## PF3D7_0826100 HECT-like E3 ubiquitin ligase, putative, Plasmodium falciparum

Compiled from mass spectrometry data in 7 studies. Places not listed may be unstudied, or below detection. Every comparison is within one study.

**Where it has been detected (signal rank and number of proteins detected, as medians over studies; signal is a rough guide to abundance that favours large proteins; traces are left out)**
asexual blood stage (Plasmodium falciparum with Homo sapiens)  no. 1100 of 5900 (1 study)
cultured cells  no. 1200 of 3800 (2 studies, 920 to 1400)
gametocytes  no. 1300 of 4300 (1 study)
stage V gametocytes  no. 1100 of 2300 (1 study)
cultured cells (Plasmodium falciparum with Homo sapiens)  no. 1600 of 2500 (1 study)

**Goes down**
GID2 knockout vs wild type — Plasmodium falciparum parasites in cultured human red blood cells, whole cell lysate — 1.5× (n=5)

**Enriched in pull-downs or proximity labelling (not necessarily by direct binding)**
rapalog-induced miniTurbo recruitment to PfVAP vs no rapalog — streptavidin pull-downs from Plasmodium falciparum 3D7 blood-stage parasites expressing 2xFKBP-PfVAP and FRB-miniTurbo — 3× (n=3)
PfSAMS-GFP-BirA pull-down vs wild-type NF54 control pull-down — streptavidin pull-downs from schizont-stage Plasmodium falciparum NF54 parasites cultured in human erythrocytes — quantified only in PfSAMS BioID (n=3)